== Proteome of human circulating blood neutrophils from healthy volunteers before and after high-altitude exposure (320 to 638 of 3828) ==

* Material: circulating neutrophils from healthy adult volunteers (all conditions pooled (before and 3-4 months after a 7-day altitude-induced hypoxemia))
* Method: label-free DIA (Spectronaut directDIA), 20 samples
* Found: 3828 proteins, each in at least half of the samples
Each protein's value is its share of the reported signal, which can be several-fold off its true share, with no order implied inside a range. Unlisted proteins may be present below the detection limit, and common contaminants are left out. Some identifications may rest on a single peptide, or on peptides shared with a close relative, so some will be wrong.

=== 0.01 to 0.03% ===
Arf-GAP with coiled-coil, ANK repeat and PH domain-containing protein 1 (ACAP1) [Q15027]; Actin-related protein 3B (ACTR3B) [Q9P1U1]; Alcohol dehydrogenase class-3 (ADH5) [P11766]; Glycogen debranching enzyme (AGL) [P35573]; Adenosylhomocysteinase (AHCY) [P23526]; Adenylate kinase 2, mitochondrial (AK2) [P54819]; Aldehyde dehydrogenase family 3 member B1 (ALDH3B1) [P43353]; Polyunsaturated fatty acid lipoxygenase ALOX15 (ALOX15) [P16050]; Aminopeptidase N (ANPEP) [P15144]; Annexin A7 (ANXA7) [P20073]; AP-1 complex subunit beta-1 (AP1B1) [Q10567].
Apoptotic protease-activating factor 1 (APAF1) [O14727]; Amyloid beta A4 precursor protein-binding family B member 1-interacting protein (APBB1IP) [Q7Z5R6]; Acylamino-acid-releasing enzyme (APEH) [P13798]; Arf-GAP with Rho-GAP domain, ANK repeat and PH domain-containing protein 1 (ARAP1) [Q96P48]; Rho GTPase-activating protein 1 (ARHGAP1) [Q07960]; Rho GTPase-activating protein 25 (ARHGAP25) [P42331]; Rho GTPase-activating protein 4 (ARHGAP4) [P98171]; Rho GTPase-activating protein 45 (ARHGAP45) [Q92619]; Rho GTPase-activating protein 9 (ARHGAP9) [Q9BRR9]; PRA1 family protein 3 (ARL6IP5) [O75915]; ADP-ribosylation factor-like protein 8B (ARL8B) [Q9NVJ2].
Beta-arrestin-2 (ARRB2) [P32121]; Acid ceramidase (ASAH1) [Q13510]; Ubiquitin-like modifier-activating enzyme ATG7 (ATG7) [O95352]; Sarcoplasmic/endoplasmic reticulum calcium ATPase 2 (ATP2A2) [P16615]; Sarcoplasmic/endoplasmic reticulum calcium ATPase 3 (ATP2A3) [Q93084]; V-type proton ATPase 116 kDa subunit a 1 (ATP6V0A1) [Q93050]; Phospholipid-transporting ATPase IA (ATP8A1) [Q9Y2Q0]; Beta-2-microglobulin (B2M) [P61769]; Bridging integrator 2 (BIN2) [Q9UBW5]; Calmodulin-1 (CALM1/CALM2/CALM3) [P0DP23]; Cullin-associated NEDD8-dissociated protein 1 (CAND1) [Q86VP6].
Calpain small subunit 1 (CAPNS1) [P04632]; Coiled-coil domain-containing protein 88B (CCDC88B) [A6NC98]; T-complex protein 1 subunit beta (CCT2) [P78371]; T-complex protein 1 subunit gamma (CCT3) [P49368]; T-complex protein 1 subunit delta (CCT4) [P50991]; T-complex protein 1 subunit epsilon (CCT5) [P48643]; T-complex protein 1 subunit zeta (CCT6A) [P40227]; T-complex protein 1 subunit eta (CCT7) [Q99832]; T-complex protein 1 subunit theta (CCT8) [P50990]; CD177 antigen (CD177) [Q8N6Q3]; CD63 antigen (CD63) [P08962].
Coatomer subunit beta (COPB1) [P53618]; Coatomer subunit beta' (COPB2) [P35606]; Coronin-1C (CORO1C) [Q9ULV4]; Coronin-7 (CORO7) [P57737]; Copine-1 (CPNE1) [Q99829]; Copine-2 (CPNE2) [Q96FN4]; Serine/threonine-protein phosphatase CPPED1 (CPPED1) [Q9BRF8]; Complement receptor type 1 (CR1) [P17927]; Tyrosine-protein kinase CSK (CSK) [P41240]; Dipeptidyl peptidase 1 (CTSC) [P53634]; Cathepsin D (CTSD) [P07339].
Cathepsin S (CTSS) [P25774]; NADH-cytochrome b5 reductase 3 (CYB5R3) [P00387]; Cytoplasmic FMR1-interacting protein 2 (CYFIP2) [Q96F07]; Dynactin subunit 1 (DCTN1) [Q14203]; Dolichyl-diphosphooligosaccharide--protein glycosyltransferase 48 kDa subunit (DDOST) [P39656]; D-dopachrome decarboxylase (DDT) [P30046]; Probable ATP-dependent RNA helicase DDX17 (DDX17) [Q92841]; Probable ATP-dependent RNA helicase DDX5 (DDX5) [P17844]; Defensin alpha 4 (DEFA4) [P12838]; Protein DEK (DEK) [P35659]; ATP-dependent RNA helicase A (DHX9) [Q08211].
Dedicator of cytokinesis protein 11 (DOCK11) [Q5JSL3]; Dedicator of cytokinesis protein 8 (DOCK8) [Q8NF50]; Elongation factor 1-delta (EEF1D) [P29692]; Engulfment and cell motility protein 1 (ELMO1) [Q92556]; ERO1-like protein alpha (ERO1A) [Q96HE7]; Endoplasmic reticulum resident protein 29 (ERP29) [P30040]; S-formylglutathione hydrolase (ESD) [P10768]; Persulfide dioxygenase ETHE1, mitochondrial (ETHE1) [O95571]; Ezrin (EZR) [P15311]; Fatty acid-binding protein 5 (FABP5) [Q01469]; Low affinity immunoglobulin gamma Fc region receptor III-A (FCGR3A) [P08637].
Ficolin-1 (FCN1) [O00602]; Protein flightless-1 homolog (FLII) [Q13045]; Ferritin light chain (FTL) [P02792]; N-acetylgalactosamine-6-sulfatase (GALNS) [P34059]; 1,4-alpha-glucan-branching enzyme (GBE1) [Q04446]; Rab GDP dissociation inhibitor alpha (GDI1) [P31150]; Gamma-glutamyl hydrolase (GGH) [Q92820]; Golgi-associated plant pathogenesis-related protein 1 (GLIPR2) [Q9H4G4]; Guanine nucleotide-binding protein G(I)/G(S)/G(T) subunit beta-1 (GNB1) [P62873]; Growth factor receptor-bound protein 2 (GRB2) [P62993]; Beta-adrenergic receptor kinase 1 (GRK2) [P25098].
G protein-coupled receptor kinase 6 (GRK6) [P43250]; Progranulin (GRN) [P28799]; Trifunctional enzyme subunit alpha, mitochondrial (HADHA) [P40939]; Trifunctional enzyme subunit beta, mitochondrial (HADHB) [P55084]; Heme-binding protein 1 (HEBP1) [Q9NRV9]; Hexokinase-1 (HK1) [P19367]; HLA class I histocompatibility antigen, C alpha chain (HLA-C) [P10321]; High mobility group protein B3 (HMGB3) [O15347]; Heterogeneous nuclear ribonucleoprotein A3 (HNRNPA3) [P51991]; Heterogeneous nuclear ribonucleoprotein H (HNRNPH1) [P31943]; Heterogeneous nuclear ribonucleoprotein L (HNRNPL) [P14866].
Heterogeneous nuclear ribonucleoprotein U-like protein 2 (HNRNPUL2) [Q1KMD3]; Hypoxanthine-guanine phosphoribosyltransferase (HPRT1) [P00492]; Estradiol 17-beta-dehydrogenase 11 (HSD17B11) [Q8NBQ5]; Heat shock 70 kDa protein 4 (HSPA4) [P34932]; Stress-70 protein, mitochondrial (HSPA9) [P38646]; E3 ubiquitin-protein ligase HUWE1 (HUWE1) [Q7Z6Z7]; Isocitrate dehydrogenase [NADP] cytoplasmic (IDH1) [O75874]; Cation-independent mannose-6-phosphate receptor (IGF2R) [P11717]; Interleukin enhancer-binding factor 3 (ILF3) [Q12906]; Inosine-5'-monophosphate dehydrogenase 2 (IMPDH2) [P12268]; Phosphatidylinositol 3,4,5-trisphosphate 5-phosphatase 1 (INPP5D) [Q92835].
Galectin-3 (LGALS3) [P17931]; Vesicular integral-membrane protein VIP36 (LMAN2) [Q12907]; Lamin-B2 (LMNB2) [Q03252]; Leucine-rich repeat flightless-interacting protein 1 (LRRFIP1) [Q32MZ4]; Leucine-rich repeat serine/threonine-protein kinase 2 (LRRK2) [Q5S007]; Tyrosine-protein kinase Lyn (LYN) [P07948]; Microtubule-actin cross-linking factor 1, isoforms 1/2/3/4/5 (MACF1) [Q9UPN3]; Dual specificity mitogen-activated protein kinase kinase 1 (MAP2K1) [Q02750]; Mitogen-activated protein kinase 1 (MAPK1) [P28482]; Mitogen-activated protein kinase 14 (MAPK14) [Q16539]; Microtubule-associated protein RP/EB family member 1 (MAPRE1) [Q15691].
Mast cell-expressed membrane protein 1 (MCEMP1) [Q8IX19]; NAD-dependent malic enzyme, mitochondrial (ME2) [P23368]; [F-actin]-monooxygenase MICAL1 (MICAL1) [Q8TDZ2]; Macrophage migration inhibitory factor (MIF) [P14174]; Membrane-spanning 4-domains subfamily A member 3 (MS4A3) [Q96HJ5]; Myeloid-associated differentiation marker (MYADM) [Q96S97]; Myosin-11 (MYH11) [P35749]; Unconventional myosin-XVIIIa (MYO18A) [Q92614]; Unconventional myosin-Ig (MYO1G) [B0I1T2]; NAD kinase (NADK) [O95544]; Alpha-soluble NSF attachment protein (NAPA) [P54920].
Nicotinate phosphoribosyltransferase (NAPRT) [Q6XQN6]; Neurobeachin-like protein 2 (NBEAL2) [Q6ZNJ1]; Nck-associated protein 1-like (NCKAP1L) [P55160]; Nucleolin (NCL) [P19338]; Protein Niban 1 (NIBAN1) [Q9BZQ8]; Omega-amidase NIT2 (NIT2) [Q9NQR4]; NLR family CARD domain-containing protein 4 (NLRC4) [Q9NPP4]; Non-POU domain-containing octamer-binding protein (NONO) [Q15233]; NPC intracellular cholesterol transporter 2 (NPC2) [P61916]; Nucleophosmin (NPM1) [P06748]; Vesicle-fusing ATPase (NSF) [P46459].
Nuclear mitotic apparatus protein 1 (NUMA1) [Q14980]; Oxidized low-density lipoprotein receptor 1 (OLR1) [P78380]; Alpha-1-acid glycoprotein 1 (ORM1) [P02763]; Alpha-1-acid glycoprotein 2 (ORM2) [P19652]; Phosphoprotein associated with glycosphingolipid-enriched microdomains 1 (PAG1) [Q9NWQ8]; Serine/threonine-protein kinase PAK 1 (PAK1) [Q13153]; Serine/threonine-protein kinase PAK 2 (PAK2) [Q13177]; Poly(rC)-binding protein 2 (PCBP2) [Q15366]; Protein-L-isoaspartate(D-aspartate) O-methyltransferase (PCMT1) [P22061]; Protein disulfide-isomerase A6 (PDIA6) [Q15084]; Pyridoxal kinase (PDXK) [O00764].
Phosphatidylethanolamine-binding protein 1 (PEBP1) [P30086]; 6-phosphogluconolactonase (PGLS) [O95336]; Serine/threonine-protein kinase N1 (PKN1) [Q16512]; Pleckstrin (PLEK) [P08567]; Serine/threonine-protein phosphatase 2A 65 kDa regulatory subunit A alpha isoform (PPP2R1A) [P30153]; Lysosomal Pro-X carboxypeptidase (PRCP) [P42785]; Phosphatidylinositol 3,4,5-trisphosphate-dependent Rac exchanger 1 protein (PREX1) [Q8TCU6]; cAMP-dependent protein kinase type I-alpha regulatory subunit (PRKAR1A) [P10644]; Protein kinase C beta type (PRKCB) [P05771]; Glucosidase 2 subunit beta (PRKCSH) [P14314]; Proteasome subunit alpha type-1 (PSMA1) [P25786].
Proteasome subunit alpha type-4 (PSMA4) [P25789]; Proteasome subunit alpha type-6 (PSMA6) [P60900]; Proteasome subunit alpha type-7 (PSMA7) [O14818]; Proteasome subunit beta type-1 (PSMB1) [P20618]; 26S proteasome non-ATPase regulatory subunit 2 (PSMD2) [Q13200]; 26S proteasome non-ATPase regulatory subunit 7 (PSMD7) [P51665]; Proteasome activator complex subunit 2 (PSME2) [Q9UL46]; Polypyrimidine tract-binding protein 1 (PTBP1) [P26599]; Receptor-type tyrosine-protein phosphatase eta (PTPRJ) [Q12913]; Pentraxin-related protein PTX3 (PTX3) [P26022]; Sulfhydryl oxidase 1 (QSOX1) [O00391].
Ras-related protein Rab-10 (RAB10) [P61026]; Rab11 family-interacting protein 1 (RAB11FIP1) [Q6WKZ4]; Ras-related protein Rab-13 (RAB13) [P51153]; Ras-related protein Rab-14 (RAB14) [P61106]; Ras-related protein Rab-18 (RAB18) [Q9NP72]; Ras-related protein Rab-1A (RAB1A) [P62820]; Ras-related protein Rab-21 (RAB21) [Q9UL25]; Ras-related protein Rab-2A (RAB2A) [P61019]; Ras-related protein Rab-31 (RAB31) [Q13636]; Ras-related protein Rab-32 (RAB32) [Q13637]; Ras-related protein Rab-3D (RAB3D) [O95716].
Ras-related protein Rab-43 (RAB43) [Q86YS6]; Ras-related protein Rab-5C (RAB5C) [P51148]; Small ribosomal subunit protein RACK1 (RACK1) [P63244]; Ras-related protein Ral-B (RALB) [P11234]; Ran GTPase-activating protein 1 (RANGAP1) [P46060]; Histone-binding protein RBBP4 (RBBP4) [Q09028]; RNA-binding motif protein, X chromosome (RBMX) [P38159]; CapZ-interacting protein (RCSD1) [Q6JBY9]; Rho-associated protein kinase 1 (ROCK1) [Q13464]; Protein XRP2 (RP2) [O75695]; Dolichyl-diphosphooligosaccharide--protein glycosyltransferase subunit 2 (RPN2) [P04844].
Small ribosomal subunit protein uS3 (RPS3) [P23396]; Ribosomal protein S6 kinase alpha-1 (RPS6KA1) [Q15418]; Protein S100-P (S100P) [P25815]; Phosphatidylinositol-3-phosphatase SAC1 (SACM1L) [Q9NTJ5]; Syntenin-1 (SDCBP) [O00560]; Septin-6 (SEPTIN6) [Q14141]; Serpin B6 (SERPINB6) [P35237]; Splicing factor, proline- and glutamine-rich (SFPQ) [P23246]; Adapter SH3BGRL (SH3BGRL) [O75368]; SH3 domain-binding glutamic acid-rich-like protein 3 (SH3BGRL3) [Q9H299]; SH3 domain-containing kinase-binding protein 1 (SH3KBP1) [Q96B97].
Src kinase-associated phosphoprotein 2 (SKAP2) [O75563]; Solute carrier family 25 member 3 (SLC25A3) [Q00325]; ADP/ATP translocase 3 (SLC25A6) [P12236]; Solute carrier family 2, facilitated glucose transporter member 3 (SLC2A3) [P11169]; STE20-like serine/threonine-protein kinase (SLK) [Q9H2G2]; Structural maintenance of chromosomes protein 3 (SMC3) [Q9UQE7]; Structural maintenance of chromosomes flexible hinge domain-containing protein 1 (SMCHD1) [A6NHR9]; Superoxide dismutase [Mn], mitochondrial (SOD2) [P04179]; Sortilin-related receptor (SORL1) [Q92673]; Serine/arginine-rich splicing factor 1 (SRSF1) [Q07955]; Signal transducer and activator of transcription 3 (STAT3) [P40763].
Starch-binding domain-containing protein 1 (STBD1) [O95210]; Stress-induced-phosphoprotein 1 (STIP1) [P31948]; Serine/threonine-protein kinase 10 (STK10) [O94804]; Serine/threonine-protein kinase 26 (STK26) [Q9P289]; Serine/threonine-protein kinase 4 (STK4) [Q13043]; Stathmin (STMN1) [P16949]; Striatin (STRN) [O43815]; Syntaxin-binding protein 2 (STXBP2) [Q15833]; Activated RNA polymerase II transcriptional coactivator p15 (SUB1) [P53999]; Sulfotransferase 1A1 (SULT1A1) [P50225]; SUN domain-containing protein 2 (SUN2) [Q9UH99].
Heterogeneous nuclear ribonucleoprotein Q (SYNCRIP) [O60506]; Tubulin-specific chaperone A (TBCA) [O75347]; V-type proton ATPase 116 kDa subunit a 3 (TCIRG1) [Q13488]; T-complex protein 1 subunit alpha (TCP1) [P17987]; Triokinase/FMN cyclase (TKFC) [Q3LXA3]; Tropomodulin-3 (TMOD3) [Q9NYL9]; Thymosin beta-4 (TMSB4X) [P62328]; Torsin-1A-interacting protein 1 (TOR1AIP1) [Q5JTV8]; Tumor protein D54 (TPD52L2) [O43399]; Tripeptidyl-peptidase 1 (TPP1) [O14773]; Translin (TSN) [Q15631].
Translocator protein (TSPO) [P30536]; Elongation factor Tu, mitochondrial (TUFM) [P49411]; Thymidine phosphorylase (TYMP) [P19971]; Ubiquitin-conjugating enzyme E2 L3 (UBE2L3) [P68036]; Ubiquitin-conjugating enzyme E2 N (UBE2N) [P61088]; Ubiquitin-conjugating enzyme E2 variant 1 (UBE2V1) [Q13404]; UDP-glucose:glycoprotein glucosyltransferase 1 (UGGT1) [Q9NYU2]; Cytochrome b-c1 complex subunit 1, mitochondrial (UQCRC1) [P31930]; General vesicular transport factor p115 (USO1) [O60763]; Proto-oncogene vav (VAV1) [P15498]; Tryptophan--tRNA ligase, cytoplasmic (WARS1) [P23381].
Actin nucleation-promoting factor WAS (WAS) [P42768]; WAS/WASL-interacting protein family member 1 (WIPF1) [O43516]; Exportin-1 (XPO1) [O14980]; 14-3-3 protein eta (YWHAH) [Q04917]; 14-3-3 protein theta (YWHAQ) [P27348].

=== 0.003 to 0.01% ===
Arf-GAP with coiled-coil, ANK repeat and PH domain-containing protein 2 (ACAP2) [Q15057]; Alpha-centractin (ACTR1A) [P61163]; Aldo-keto reductase family 1 member A1 (AKR1A1) [P14550]; Aldehyde dehydrogenase, mitochondrial (ALDH2) [P05091]; Acidic leucine-rich nuclear phosphoprotein 32 family member B (ANP32B) [Q92688]; Acidic leucine-rich nuclear phosphoprotein 32 family member E (ANP32E) [Q9BTT0]; AP-1 complex subunit mu-1 (AP1M1) [Q9BXS5]; AP-2 complex subunit beta (AP2B1) [P63010]; Adenine phosphoribosyltransferase (APRT) [P07741]; Coatomer subunit delta (ARCN1) [P48444]; Rho guanine nucleotide exchange factor 6 (ARHGEF6) [Q15052]; V-type proton ATPase subunit d 1 (ATP6V0D1) [P61421]; Biliverdin reductase A (BLVRA) [P53004]; Multifunctional protein CAD (CAD) [P27708]; Caspase-1 (CASP1) [P29466]; Chromobox protein homolog 3 (CBX3) [Q13185]; Properdin (CFP) [P27918]; Cystatin-B (CSTB) [P04080]; Aspartate--tRNA ligase, cytoplasmic (DARS1) [P14868]; Dynactin subunit 2 (DCTN2) [Q13561]; Docking protein 3 (DOK3) [Q7L591]; Dipeptidyl peptidase 3 (DPP3) [Q9NY33]; Elongation factor 1-beta (EEF1B2) [P24534].
Bifunctional glutamate/proline--tRNA ligase (EPRS1) [P07814]; Protein EVI2B (EVI2B) [P34910]; Tyrosine-protein kinase Fes/Fps (FES) [P07332]; Guanine nucleotide-binding protein G(i) subunit alpha-3 (GNAI3) [P08754]; GDH/6PGL endoplasmic bifunctional protein (H6PD) [O95479]; Beta-hexosaminidase subunit beta (HEXB) [P07686]; Heterogeneous nuclear ribonucleoprotein H3 (HNRNPH3) [P31942]; Very-long-chain 3-oxoacyl-CoA reductase (HSD17B12) [Q53GQ0]; Inositol monophosphatase 1 (IMPA1) [P29218]; Inosine-5'-monophosphate dehydrogenase 1 (IMPDH1) [P20839]; BTB/POZ domain-containing protein KCTD12 (KCTD12) [Q96CX2]; Lysosome-associated membrane glycoprotein 1 (LAMP1) [P11279]; Leukocyte immunoglobulin-like receptor subfamily B member 2 (LILRB2) [Q8N423]; Dual specificity mitogen-activated protein kinase kinase 3 (MAP2K3) [P46734]; Cytosolic purine 5'-nucleotidase (NT5C2) [P49902]; Serine/threonine-protein kinase OSR1 (OXSR1) [O95747]; Proliferation-associated protein 2G4 (PA2G4) [Q9UQ80]; Polyadenylate-binding protein 1 (PABPC1) [P11940]; Platelet-activating factor acetylhydrolase IB subunit beta (PAFAH1B1) [P43034]; Serine/threonine-protein phosphatase 2A catalytic subunit alpha isoform (PPP2CA) [P67775]; Serine/threonine-protein phosphatase 2A 65 kDa regulatory subunit A beta isoform (PPP2R1B) [P30154]; Proteasome subunit alpha type-5 (PSMA5) [P28066]; Protein-tyrosine kinase 2-beta (PTK2B) [Q14289].
Paxillin (PXN) [P49023]; Double-strand-break repair protein rad21 homolog (RAD21) [O60216]; UV excision repair protein RAD23 homolog B (RAD23B) [P54727]; Small ribosomal subunit protein eS6 (RPS6) [P62753]; Ras suppressor protein 1 (RSU1) [Q15404]; Reticulon-4 (RTN4) [Q9NQC3]; Septin-7 (SEPTIN7) [Q16181]; Septin-9 (SEPTIN9) [Q9UHD8]; Splicing factor 3B subunit 3 (SF3B3) [Q15393]; Choline transporter-like protein 2 (SLC44A2) [Q8IWA5]; U5 small nuclear ribonucleoprotein 200 kDa helicase (SNRNP200) [O75643]; Serine/arginine-rich splicing factor 3 (SRSF3) [P84103]; Very-long-chain enoyl-CoA reductase (TECR) [Q9NZ01]; Vacuolar protein sorting-associated protein 16 homolog (VPS16) [Q9H269]; Vacuolar protein sorting-associated protein 4B (VPS4B) [O75351].